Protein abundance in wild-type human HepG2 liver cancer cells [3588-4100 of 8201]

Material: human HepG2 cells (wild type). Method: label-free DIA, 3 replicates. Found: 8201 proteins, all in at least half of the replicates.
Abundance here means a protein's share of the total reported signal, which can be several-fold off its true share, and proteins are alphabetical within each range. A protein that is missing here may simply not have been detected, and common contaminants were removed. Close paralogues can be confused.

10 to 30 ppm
Gene name	Description
A0A994J5H4	Centrosomal protein 43
ABCB10	ATP-binding cassette sub-family B member 10, mitochondrial
ABCB8	Mitochondrial potassium channel ATP-binding subunit
ABCC1	Multidrug resistance-associated protein 1
ABCF3	ATP-binding cassette sub-family F member 3
ABHD13	Protein ABHD13
ABHD4	(Lyso)-N-acylphosphatidylethanolamine lipase
ABI1	Abl interactor 1
ABRAXAS2	BRISC complex subunit Abraxas 2
ABT1	Activator of basal transcription 1
ACAP2	Arf-GAP with coiled-coil, ANK repeat and PH domain-containing protein 2
ACP2	Lysosomal acid phosphatase
ACSM2B	Acyl-coenzyme A synthetase ACSM2B, mitochondrial
ADPGK	ADP-dependent glucokinase
AGL	Glycogen debranching enzyme
AGPAT1	1-acyl-sn-glycerol-3-phosphate acyltransferase alpha
AGPS	Alkyldihydroxyacetonephosphate synthase, peroxisomal
AGTPBP1	Cytosolic carboxypeptidase 1
AKAP17A	A-kinase anchor protein 17A
AMT	Aminomethyltransferase, mitochondrial
ANAPC16	Anaphase-promoting complex subunit 16
ANAPC7	Anaphase-promoting complex subunit 7
ANKLE2	Ankyrin repeat and LEM domain-containing protein 2
AP1G2	AP-1 complex subunit gamma-like 2
APIP	Methylthioribulose-1-phosphate dehydratase
APOBEC3C	DNA dC->dU-editing enzyme APOBEC-3C
APOL2	Apolipoprotein L2
ARAF	Serine/threonine-protein kinase A-Raf
ARHGAP27	Rho GTPase-activating protein 27
ARHGAP35	Rho GTPase-activating protein 35
ARHGEF10L	Rho guanine nucleotide exchange factor 10-like protein
ARHGEF40	Rho guanine nucleotide exchange factor 40
ARID2	AT-rich interactive domain-containing protein 2
ARIH2	E3 ubiquitin-protein ligase ARIH2
ARMC10	Armadillo repeat-containing protein 10
ARMH3	Armadillo-like helical domain-containing protein 3
ARRB1	Beta-arrestin-1
ARSL	Arylsulfatase L
ASCC1	Activating signal cointegrator 1 complex subunit 1
ASRGL1	Isoaspartyl peptidase/L-asparaginase
ATG7	Ubiquitin-like modifier-activating enzyme ATG7
AUH	Methylglutaconyl-CoA hydratase, mitochondrial
AZGP1	Zinc-alpha-2-glycoprotein
B3GALT6	Beta-1,3-galactosyltransferase 6
BABAM2	BRISC and BRCA1-A complex member 2
BAIAP2	BAR/IMD domain-containing adapter protein 2
BAP1	Ubiquitin carboxyl-terminal hydrolase BAP1
BCKDK	Branched-chain alpha-ketoacid dehydrogenase kinase
BDH2	Dehydrogenase/reductase SDR family member 6
BET1L	BET1-like protein
BHMT2	S-methylmethionine--homocysteine S-methyltransferase BHMT2
BNIP1	Vesicle transport protein SEC20
BRD3	Bromodomain-containing protein 3
BRD8	Bromodomain-containing protein 8
C1D	Nuclear nucleic acid-binding protein C1D
C1orf50	Uncharacterized protein C1orf50
C1orf52	UPF0690 protein C1orf52
C1QTNF3	Complement C1q tumor necrosis factor-related protein 3
C9orf72	C9orf72-SMCR8 complex subunit
CA5A	Carbonic anhydrase 5A, mitochondrial
CADM4	Cell adhesion molecule 4
CADPS2	Calcium-dependent secretion activator 2
CASK	Peripheral plasma membrane protein CASK
CASP6	Caspase-6
CASP7	Caspase-7
CAVIN2	Caveolae-associated protein 2
CBR4	3-oxoacyl-[acyl-carrier-protein] reductase
CC2D1A	Coiled-coil and C2 domain-containing protein 1A
CCDC25	Coiled-coil domain-containing protein 25
CCDC50	Coiled-coil domain-containing protein 50
CCNA2	Cyclin-A2
CCNH	Cyclin-H
CDK9	Cyclin-dependent kinase 9
CDKN2A	Cyclin-dependent kinase inhibitor 2A
CEBPA	CCAAT/enhancer-binding protein alpha
CENPC	Centromere protein C
CERS4	Ceramide synthase 4
CERS6	Ceramide synthase 6
CHCHD2	Coiled-coil-helix-coiled-coil-helix domain-containing protein 2
CHKA	Choline kinase alpha
CHMP6	Charged multivesicular body protein 6
CHMP7	Charged multivesicular body protein 7
CHPT1	Cholinephosphotransferase 1
CHST13	Carbohydrate sulfotransferase 13
CIAO2A	Cytosolic iron-sulfur assembly component 2A
CLGN	Calmegin
CLTB	Clathrin light chain B
CLU	Clusterin
CMIP	C-Maf-inducing protein
CNOT7	CCR4-NOT transcription complex subunit 7
CNOT9	CCR4-NOT transcription complex subunit 9
COG1	Conserved oligomeric Golgi complex subunit 1
COMMD2	COMM domain-containing protein 2
COMMD9	COMM domain-containing protein 9
CPN2	Carboxypeptidase N subunit 2
CPQ	Carboxypeptidase Q
CRELD1	Protein disulfide isomerase CRELD1
CRIP2	Cysteine-rich protein 2
CRTC1	CREB-regulated transcription coactivator 1
CSNK1D	Casein kinase I isoform delta
CTH	Cystathionine gamma-lyase
CUL7	Cullin 7
CUX1	Homeobox protein cut-like
CX3CL1	Fractalkine
CYBA	Cytochrome b-245 light chain
DAGLB	Diacylglycerol lipase-beta
DBR1	Lariat debranching enzyme
DCAF7	DDB1- and CUL4-associated factor 7
DCUN1D5	DCN1-like protein 5
DDB2	DNA damage-binding protein 2
DDX50	ATP-dependent RNA helicase DDX50
DDX55	ATP-dependent RNA helicase DDX55
DECR2	Peroxisomal 2,4-dienoyl-CoA reductase [(3E)-enoyl-CoA-producing]
DERL2	Derlin-2
DGUOK	Deoxyguanosine kinase, mitochondrial
DHX29	ATP-dependent RNA helicase DHX29
DIP2B	Disco-interacting protein 2 homolog B
DIS3L	DIS3-like exonuclease 1
DLG1	Disks large homolog 1
DLGAP4	Disks large-associated protein 4
DLK1	Protein delta homolog 1
DNAAF5	Dynein axonemal assembly factor 5
DNAJB2	DnaJ homolog subfamily B member 2
DNAJC19	Mitochondrial import inner membrane translocase subunit TIM14
DNAJC2	DnaJ homolog subfamily C member 2
DNAJC5	DnaJ homolog subfamily C member 5
DUS2	tRNA-dihydrouridine(20) synthase [NAD(P)+]-like
DUS3L	tRNA-dihydrouridine(47) synthase [NAD(P)(+)]-like
DUSP16	Dual specificity protein phosphatase 16
ECT2	Protein ECT2
EDEM3	ER degradation-enhancing alpha-mannosidase-like protein 3
EEF1AKMT1	EEF1A lysine methyltransferase 1
EGLN1	Egl nine homolog 1
EHBP1	EH domain-binding protein 1
EIF2AK4	eIF-2-alpha kinase GCN2
EIF2D	Eukaryotic translation initiation factor 2D
EIF4G3	Eukaryotic translation initiation factor 4 gamma 3
EIPR1	EARP and GARP complex-interacting protein 1
ELMO2	Engulfment and cell motility protein 2
ELOVL5	Very long chain fatty acid elongase 5
ENTPD5	Nucleoside diphosphate phosphatase ENTPD5
EPB41	Protein 4.1
EPHB4	Ephrin type-B receptor 4
EPHX2	Bifunctional epoxide hydrolase 2
ERC1	ELKS/Rab6-interacting/CAST family member 1
ERGIC3	Endoplasmic reticulum-Golgi intermediate compartment protein 3
ERI3	ERI1 exoribonuclease 3
ESPN	Espin
ESRP2	Epithelial splicing regulatory protein 2
ESYT2	Extended synaptotagmin-2
EXOC2	Exocyst complex component 2
EXOC5	Exocyst complex component 5
EXOC8	Exocyst complex component 8
EXOSC1	Exosome complex component CSL4
EXOSC5	Exosome complex component RRP46
FAF1	FAS-associated factor 1
FAM114A2	Protein FAM114A2
FAM120A	Constitutive coactivator of PPAR-gamma-like protein 1
FAM234A	Protein FAM234A
FAM32A	Protein FAM32A
FCGRT	IgG receptor FcRn large subunit p51
FERMT1	Fermitin family homolog 1
FKBP11	Peptidyl-prolyl cis-trans isomerase FKBP11
FNDC3A	Fibronectin type-III domain-containing protein 3A
FNDC3B	Fibronectin type III domain-containing protein 3B
FPGS	Folylpolyglutamate synthase, mitochondrial
FRYL	Protein furry homolog-like
GASK1B	Golgi-associated kinase 1B
GATAD2A	Transcriptional repressor p66-alpha
GATB	Glutamyl-tRNA(Gln) amidotransferase subunit B, mitochondrial
GEMIN2	Gem-associated protein 2
GINS2	DNA replication complex GINS protein PSF2
GINS3	DNA replication complex GINS protein PSF3
GIT1	ARF GTPase-activating protein GIT1
GLE1	mRNA export factor GLE1
GLMN	Glomulin
GLT8D1	Glycosyltransferase 8 domain-containing protein 1
GNB1L	Guanine nucleotide-binding protein subunit beta-like protein 1
GNG5	Guanine nucleotide-binding protein G(I)/G(S)/G(O) subunit gamma-5
GPC6	Glypican-6
GPD1L	Glycerol-3-phosphate dehydrogenase 1-like protein
GPN1	GPN-loop GTPase 1
GPX7	Glutathione peroxidase 7
GSDMD	Gasdermin-D
GSTM2	Glutathione S-transferase Mu 2
GTF3C2	General transcription factor 3C polypeptide 2
GTPBP10	GTP-binding protein 10
H0YIV9	Glutamyl-tRNA(Gln) amidotransferase subunit C, mitochondrial
HAAO	3-hydroxyanthranilate 3,4-dioxygenase
HAX1	HCLS1-associated protein X-1
HDAC6	Protein deacetylase HDAC6
HEATR3	HEAT repeat-containing protein 3
HELZ2	3'-5' exoribonuclease HELZ2
HIKESHI	Protein Hikeshi
HMGN3	High mobility group nucleosome-binding domain-containing protein 3
HPN	Serine protease hepsin
IBA57	Iron-sulfur cluster assembly factor IBA57, mitochondrial
IBTK	Inhibitor of Bruton tyrosine kinase
IFI30	Gamma-interferon-inducible lysosomal thiol reductase
IFT52	Intraflagellar transport protein 52 homolog
IGBP1	Immunoglobulin-binding protein 1
IGF2	Insulin-like growth factor 2
INPP5A	Inositol polyphosphate-5-phosphatase A
INTS13	Integrator complex subunit 13
INTS9	Integrator complex subunit 9
IQGAP3	Ras GTPase-activating-like protein IQGAP3
IRF2BPL	Probable E3 ubiquitin-protein ligase IRF2BPL
ISCA2	Iron-sulfur cluster assembly 2 homolog, mitochondrial
ITGA1	Integrin alpha-1
JAK1	Tyrosine-protein kinase JAK1
KAT2A	Histone acetyltransferase KAT2A
KAT7	Histone acetyltransferase
KBTBD6	Kelch repeat and BTB domain-containing protein 6
KCTD15	BTB/POZ domain-containing protein KCTD15
KDELR1	ER lumen protein-retaining receptor 1
KDM2A	Lysine-specific demethylase 2A
KDM6A	Lysine-specific demethylase 6A
KIAA2013	Uncharacterized protein KIAA2013
KIF21A	Kinesin-like protein KIF21A
KIFC1	Kinesin-like protein KIFC1
KLB	Beta-klotho
KLHL14	Kelch-like protein 14
KPNA4	Importin subunit alpha-3
LCLAT1	Lysocardiolipin acyltransferase 1
LDLR	Low-density lipoprotein receptor
LEMD3	Inner nuclear membrane protein Man1
LGALS2	Galectin-2
LGALS8	Galectin-8
LIMK2	LIM domain kinase 2
LIN7A	Protein lin-7 homolog A
LNPEP	Leucyl-cystinyl aminopeptidase
LRRC41	Leucine-rich repeat-containing protein 41
LRRC57	Leucine-rich repeat-containing protein 57
LRRFIP2	Leucine-rich repeat flightless-interacting protein 2
LSR	Lipolysis-stimulated lipoprotein receptor
LYPLAL1	Lysophospholipase-like protein 1
LYRM4	LYR motif-containing protein 4
MAP2K6	Dual specificity mitogen-activated protein kinase kinase 6
MAP4K5	Mitogen-activated protein kinase kinase kinase kinase 5
MBD2	Methyl-CpG-binding domain protein 2
MBNL1	Muscleblind-like protein 1
MCEE	Methylmalonyl-CoA epimerase, mitochondrial
MCFD2	Multiple coagulation factor deficiency protein 2
MCMBP	Mini-chromosome maintenance complex-binding protein
MCU	Calcium uniporter protein, mitochondrial
MDP1	Magnesium-dependent phosphatase 1
MECP2	Methyl-CpG-binding protein 2
MED1	Mediator of RNA polymerase II transcription subunit 1
METTL17	Ribosome assembly protein METTL17, mitochondrial
MFAP1	Microfibrillar-associated protein 1
MFSD5	Molybdate-anion transporter
MGAT2	Alpha-1,6-mannosyl-glycoprotein 2-beta-N-acetylglucosaminyltransferase
MIA3	Transport and Golgi organization protein 1 homolog
MIB1	E3 ubiquitin-protein ligase MIB1
MIEN1	Migration and invasion enhancer 1
MIF4GD	MIF4G domain-containing protein
MIPEP	Mitochondrial intermediate peptidase
MLXIPL	Carbohydrate-responsive element-binding protein
MMTAG2	Multiple myeloma tumor-associated protein 2
MORF4L2	Mortality factor 4-like protein 2
MPC1	Mitochondrial pyruvate carrier 1
MPHOSPH6	M-phase phosphoprotein 6
MRGBP	MRG/MORF4L-binding protein
MRI1	Methylthioribose-1-phosphate isomerase
MRM1	rRNA methyltransferase 1, mitochondrial
MRPL10	Large ribosomal subunit protein uL10m
MRPL34	Large ribosomal subunit protein bL34m
MRPL42	Large ribosomal subunit protein mL42
MRPL51	Large ribosomal subunit protein mL51
MRPS18C	Small ribosomal subunit protein bS18m
MSH3	DNA mismatch repair protein Msh3
MTERF3	Transcription termination factor 3, mitochondrial
MTFR1L	Mitochondrial fission regulator 1-like
MYO1E	Unconventional myosin-Ie
MYO5A	Unconventional myosin-Va
MYO5C	Unconventional myosin-Vc
NAA20	N-alpha-acetyltransferase 20
NACC1	Nucleus accumbens-associated protein 1
NADK	NAD kinase
NAGA	Alpha-N-acetylgalactosaminidase
NCAPG2	Condensin-2 complex subunit G2
NCAPH	Condensin complex subunit 2
NCK1	SH2/SH3 adapter protein NCK1
NDC1	Nucleoporin NDC1
NDC80	Kinetochore protein NDC80 homolog
NDUFA3	NADH dehydrogenase [ubiquinone] 1 alpha subcomplex subunit 3
NDUFA7	NADH dehydrogenase [ubiquinone] 1 alpha subcomplex subunit 7
NECAP2	Adaptin ear-binding coat-associated protein 2
NEK9	Serine/threonine-protein kinase Nek9
NELFA	Negative elongation factor A
NELFE	Negative elongation factor E
NES	Nestin
NFKB2	Nuclear factor NF-kappa-B p100 subunit
NID1	Nidogen-1
NIT1	Deaminated glutathione amidase
NOPCHAP1	NOP protein chaperone 1
NR2F6	Nuclear receptor subfamily 2 group F member 6
NRBP1	Nuclear receptor-binding protein
NSMAF	Protein FAN
NT5C	5'(3')-deoxyribonucleotidase, cytosolic type
NT5C3A	Cytosolic 5'-nucleotidase 3A
NTPCR	Cancer-related nucleoside-triphosphatase
NUDT1	Oxidized purine nucleoside triphosphate hydrolase
NUDT4B	Diphosphoinositol polyphosphate phosphohydrolase NUDT4B
NUDT9	ADP-ribose pyrophosphatase, mitochondrial
NUFIP2	FMR1-interacting protein NUFIP2
NUMB	Protein numb homolog
NXN	Nucleoredoxin
OARD1	ADP-ribose glycohydrolase OARD1
OCRL	Inositol polyphosphate 5-phosphatase OCRL
OFD1	Centriole and centriolar satellite protein OFD1
OSBPL3	Oxysterol-binding protein-related protein 3
OTUD6B	Deubiquitinase OTUD6B
OXR1	Oxidation resistance protein 1
PALS2	Protein PALS2
PARD3	Partitioning defective 3 homolog
PAWR	PRKC apoptosis WT1 regulator protein
PBXIP1	Pre-B-cell leukemia transcription factor-interacting protein 1
PCGF2	Polycomb group RING finger protein 2
PDCL	Phosducin-like protein
PEA15	Astrocytic phosphoprotein PEA-15
PHAX	Phosphorylated adapter RNA export protein
PHF3	PHD finger protein 3
PHKB	Phosphorylase b kinase regulatory subunit beta
PHLDB1	Pleckstrin homology-like domain family B member 1
PHLPP1	PH domain leucine-rich repeat-containing protein phosphatase 1
PIGK	GPI-anchor transamidase
PIK3C3	Phosphatidylinositol 3-kinase catalytic subunit type 3
PIK3R4	Phosphoinositide 3-kinase regulatory subunit 4
PIP4P1	Type 1 phosphatidylinositol 4,5-bisphosphate 4-phosphatase
PKN1	Serine/threonine-protein kinase N1
PLAA	Phospholipase A-2-activating protein
PLD3	5'-3' exonuclease PLD3
PLPP6	Polyisoprenoid diphosphate/phosphate phosphohydrolase PLPP6
PLXNB1	Plexin-B1
PM20D2	Xaa-Arg dipeptidase
PML	Protein PML
PMVK	Phosphomevalonate kinase
POFUT2	GDP-fucose protein O-fucosyltransferase 2
POLR1A	DNA-directed RNA polymerase I subunit RPA1
POLR1D	DNA-directed RNA polymerases I and III subunit RPAC2
POLR1E	DNA-directed RNA polymerase I subunit RPA49
POLR1G	DNA-directed RNA polymerase I subunit RPA34
POLR2D	DNA-directed RNA polymerase II subunit RPB4
POLR2G	DNA-directed RNA polymerase II subunit RPB7
POLR3A	DNA-directed RNA polymerase III subunit RPC1
POMGNT1	Protein O-linked-mannose beta-1,2-N-acetylglucosaminyltransferase 1
POP1	Ribonucleases P/MRP protein subunit POP1
PPIL4	Peptidyl-prolyl cis-trans isomerase-like 4
PPM1F	Protein phosphatase 1F
PPP1R8	Nuclear inhibitor of protein phosphatase 1
PPP4R3A	Serine/threonine-protein phosphatase 4 regulatory subunit 3A
PRKAA1	5'-AMP-activated protein kinase catalytic subunit alpha-1
PRKAG1	5'-AMP-activated protein kinase subunit gamma-1
PRPF38B	Pre-mRNA-splicing factor 38B
PSMG3	Proteasome assembly chaperone 3
PTDSS2	Phosphatidylserine synthase 2
PTPN23	Tyrosine-protein phosphatase non-receptor type 23
PVR	PVR cell adhesion molecule
QPCTL	Glutaminyl-peptide cyclotransferase-like protein
RAB11FIP1	Rab11 family-interacting protein 1
RAB13	Ras-related protein Rab-13
RAB20	Ras-related protein Rab-20
RAB22A	Ras-related protein Rab-22A
RAB27A	Ras-related protein Rab-27A
RAB3GAP1	Rab3 GTPase-activating protein catalytic subunit
RAB3GAP2	Rab3 GTPase-activating protein non-catalytic subunit
RABIF	Guanine nucleotide exchange factor MSS4
RABL2B	Rab-like protein 2B
RABL3	Rab-like protein 3
RAD18	E3 ubiquitin-protein ligase RAD18
RBBP6	E3 ubiquitin-protein ligase RBBP6
RBM15	RNA-binding protein 15
RBM19	Probable RNA-binding protein 19
RBM26	RNA-binding protein 26
RBMS1	RNA-binding motif, single-stranded-interacting protein 1
RDH13	Retinol dehydrogenase 13
RDH14	Retinol dehydrogenase 14
REPIN1	DNA-binding protein REPIN1
RFT1	Man(5)GlcNAc(2)-PP-dolichol translocation protein RFT1
RHOG	Rho-related GTP-binding protein RhoG
RIC8A	Chaperone Ric-8A
RIOK2	Serine/threonine-protein kinase RIO2
RNASEH2C	Ribonuclease H2 subunit C
RNF181	E3 ubiquitin-protein ligase RNF181
RNF31	E3 ubiquitin-protein ligase RNF31
ROBO1	Roundabout homolog 1
ROCK1	Rho-associated protein kinase 1
RPF1	Ribosome production factor 1
RPL36A	Ribosomal protein L36a
RPL3L	Ribosomal protein uL3-like
RPP40	Ribonuclease P protein subunit p40
RPS19BP1	Active regulator of SIRT1
RRAGA	Ras-related GTP-binding protein A
RRP36	Ribosomal RNA processing protein 36 homolog
RSBN1L	Lysine-specific demethylase RSBN1L
RTL8C	Retrotransposon Gag-like protein 8C
S100A10	Protein S100-A10
S100A11	Protein S100-A11
S100A16	Protein S100-A16
SAC3D1	SAC3 domain containing 1
SASH1	SAM and SH3 domain-containing protein 1
SASS6	Spindle assembly abnormal protein 6 homolog
SCAF4	SR-related and CTD-associated factor 4
SCAMP3	Secretory carrier-associated membrane protein 3
SCARB2	Lysosome membrane protein 2
SDF2	Stromal cell-derived factor 2
SEC14L1	SEC14-like protein 1
SEC16A	Protein transport protein Sec16A
SEC62	Translocation protein SEC62
SEPTIN10	Septin-10
SERGEF	Secretion-regulating guanine nucleotide exchange factor
SERPINF1	Pigment epithelium-derived factor
SFSWAP	Splicing factor, suppressor of white-apricot homolog
SFXN3	Sideroflexin-3
SH3PXD2A	SH3 and PX domain-containing protein 2A
SIN3B	Paired amphipathic helix protein Sin3b
SLC19A1	Reduced folate transporter
SLC22A3	Solute carrier family 22 member 3
SLC25A10	Solute carrier family 25 member 10
SLC25A20	Mitochondrial carnitine/acylcarnitine carrier protein
SLC25A24	Mitochondrial adenyl nucleotide antiporter SLC25A24
SLC27A4	Long-chain fatty acid transport protein 4
SLC6A11	Sodium- and chloride-dependent GABA transporter 3
SMAD2	Mothers against decapentaplegic homolog 2
SMARCAL1	SWI/SNF-related matrix-associated actin-dependent regulator of chromatin subfamily A-like protein 1
SMARCD1	SWI/SNF-related matrix-associated actin-dependent regulator of chromatin subfamily D member 1
SMARCD2	SWI/SNF-related matrix-associated actin-dependent regulator of chromatin subfamily D member 2
SNF8	Vacuolar-sorting protein SNF8
SNX33	Sorting nexin-33
SORBS1	Sorbin and SH3 domain containing 1
SORBS3	Vinexin
SPART	Spartin
SPOUT1	28S rRNA (uridine-N(3))-methyltransferase
SRA1	Steroid receptor RNA activator 1
SREK1	Splicing regulatory glutamine/lysine-rich protein 1
SSU72	RNA polymerase II subunit A C-terminal domain phosphatase SSU72
ST6GAL1	Beta-galactoside alpha-2,6-sialyltransferase 1
STAT5B	Signal transducer and activator of transcription 5B
STK38	Serine/threonine-protein kinase 38
STRIP1	Striatin-interacting protein 1
STX10	Syntaxin-10
STX12	Syntaxin-12
STX5	Syntaxin-5
STXBP3	Syntaxin-binding protein 3
SUGP1	SURP and G-patch domain-containing protein 1
SUPV3L1	ATP-dependent RNA helicase SUPV3L1, mitochondrial
TACC1	Transforming acidic coiled-coil-containing protein 1
TAF9	Transcription initiation factor TFIID subunit 9
TAOK1	Serine/threonine-protein kinase TAO1
TBC1D13	TBC1 domain family member 13
TBL1XR1	F-box-like/WD repeat-containing protein TBL1XR1
TFCP2	Alpha-globin transcription factor CP2
TGFBR3	Transforming growth factor beta receptor type 3
THOC5	THO complex subunit 5
THOC7	THO complex subunit 7
TIMM8B	Mitochondrial import inner membrane translocase subunit Tim8 B
TJAP1	Tight junction-associated protein 1
TMEM126A	Transmembrane protein 126A
TMEM177	Transmembrane protein 177
TMEM223	Transmembrane protein 223
TMEM245	Transmembrane protein 245
TMEM70	Transmembrane protein 70, mitochondrial
TMX3	Protein disulfide-isomerase TMX3
TNKS	Poly [ADP-ribose] polymerase tankyrase-1
TNPO2	Transportin-2
TNS3	Tensin-1
TOE1	Target of EGR1 protein 1
TPX2	Targeting protein for Xklp2
TRAM2	Translocating chain-associated membrane protein 2
TRIM21	E3 ubiquitin-protein ligase TRIM21
TRIP4	Activating signal cointegrator 1
TRPC4AP	Short transient receptor potential channel 4-associated protein
TSC2	Tuberin
TSSC4	U5 small nuclear ribonucleoprotein TSSC4
TTC9C	Tetratricopeptide repeat protein 9C
TTI1	TELO2-interacting protein 1 homolog
TXNL4A	Thioredoxin-like protein 4A
UBE2H	Ubiquitin-conjugating enzyme E2 H
UBE3A	Ubiquitin-protein ligase E3A
UBIAD1	UbiA prenyltransferase domain-containing protein 1
UBL4A	Ubiquitin-like protein 4A
UBR5	E3 ubiquitin-protein ligase UBR5
URI1	Unconventional prefoldin RPB5 interactor 1
USP13	Ubiquitin carboxyl-terminal hydrolase 13
USP15	Ubiquitin carboxyl-terminal hydrolase 15
USP16	Ubiquitin carboxyl-terminal hydrolase 16
USP22	Ubiquitin carboxyl-terminal hydrolase 22
USP3	Ubiquitin carboxyl-terminal hydrolase 3
USP32	Ubiquitin carboxyl-terminal hydrolase 32
UXS1	UDP-glucuronic acid decarboxylase 1
VARS2	Valine--tRNA ligase, mitochondrial
VIRMA	Protein virilizer homolog
VPS16	Vacuolar protein sorting-associated protein 16 homolog
VPS36	Vacuolar protein-sorting-associated protein 36
VPS45	Vacuolar protein sorting-associated protein 45
WASF2	Actin-binding protein WASF2
WDR4	tRNA (guanine-N(7)-)-methyltransferase non-catalytic subunit WDR4
WDR45B	WD repeat domain phosphoinositide-interacting protein 3
WDR55	WD repeat-containing protein 55
XAB2	Pre-mRNA-splicing factor SYF1
XPO4	Exportin-4
YAP1	Transcriptional coactivator YAP1
YTHDC1	YTH domain-containing family protein
ZBTB2	Zinc finger and BTB domain-containing protein 2
ZBTB8OS	Protein archease
ZMYM3	Zinc finger MYM-type protein 3
ZMYND8	MYND-type zinc finger-containing chromatin reader ZMYND8
ZNF564	Zinc finger protein 564
ZNF592	Zinc finger protein 592
ZNF622	Cytoplasmic 60S subunit biogenesis factor ZNF622
ZNF830	Zinc finger protein 830
ZW10	Centromere/kinetochore protein zw10 homolog